Galactolipid galactosyltransferase SFR2, chloroplastic (SFR2), Arabidopsis thaliana

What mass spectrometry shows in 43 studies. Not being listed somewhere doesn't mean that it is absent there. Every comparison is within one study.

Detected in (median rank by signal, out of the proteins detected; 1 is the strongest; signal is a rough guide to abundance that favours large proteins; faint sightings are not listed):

- shoot  no. 1200 of 4400 (5 studies, 710 to 1800)
- leaf  no. 1000 of 3100 (7 studies, 580 to 1500)
- rosette  no. 1500 of 4600 (2 studies, 1200 to 1700)
- seedling  no. 1500 of 4800 (10 studies, middle half 1300 to 3000)
- seed  no. 2500 of 7800 (1 study)
- leaf epidermis (Arabidopsis thaliana with Fusarium graminearum)  no. 1900 of 3600 (1 study)
- whole plant  no. 2400 of 5500 (4 studies, 510 to 4400)
- leaf epidermis  no. 2000 of 3700 (1 study)
- cultured cells  no. 2100 of 3500 (1 study)
- dry seed  no. 1900 of 2800 (1 study)
- mature pollen  no. 2200 of 3700 (1 study)
- root  no. 3400 of 7100 (4 studies, 1900 to 5300)
- cell suspension culture  no. 2900 of 4800 (1 study)

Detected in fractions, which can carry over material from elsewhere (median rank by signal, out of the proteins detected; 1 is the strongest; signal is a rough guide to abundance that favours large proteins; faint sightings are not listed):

- leaf nuclei, nuclear extract  no. 110 of 1600 (1 study)
- leaf, Golgi apparatus  no. 120 of 730 (1 study)
- leaf, chloroplasts  no. 180 of 1400 (1 study)
- seed, polysomes  no. 620 of 5300 (1 study)
- inflorescence, nuclei-enriched extract  no. 590 of 3200 (1 study)
- chloroplasts  no. 760 of 3700 (1 study)
- root, plasma membrane  no. 970 of 4800 (1 study)

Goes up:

- light-grown vs dark-grown — Arabidopsis thaliana cell suspension cultures — 2-fold (n=4)

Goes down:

- phosphate vs phosphate-starved — Arabidopsis thaliana suspension cell cultures — 1.5-fold (n=4)
- imbibed (48 h) vs freshly harvested seeds, polysomal fraction — seeds of Arabidopsis thaliana accession Col-0 — 4.7-fold (n=3)
- bpg2 mutant with heterozygous uS10c deletion vs wild type — 3-day-old Arabidopsis thaliana seedlings — 2.5-fold (n=3)
- chs5 mutant vs Col-0 wild type, both mock-inoculated — axenic Arabidopsis thaliana seedlings grown in vitro for 24 days — 4.5-fold (n=3)
- carbon starvation vs control with carbon — Arabidopsis thaliana Col-0 plants — 3.3-fold (n=4)
- carbon starvation vs control with carbon, in atg5 knockout — Arabidopsis thaliana plants — 1.8-fold (n=4)
- carbon starvation vs control with carbon, in atg7 knockout — Arabidopsis thaliana plants — 1.8-fold (n=4)
- nitrogen starvation vs control with nitrogen, in atg7 knockout — Arabidopsis thaliana plants — 1.8-fold (n=4)
- carbon starvation vs control with carbon, in atg8 nine-gene mutant — Arabidopsis thaliana plants — 2.3-fold (n=4)

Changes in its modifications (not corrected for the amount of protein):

- K188 ubiquitination (K-ε-GG) (Q93Y07): dexamethasone (10 µM, 6 h, VND7 induction) vs mock, in VND7-VP16-GR line — 10-day-old Arabidopsis thaliana seedlings — 1.7-fold lower (n=4)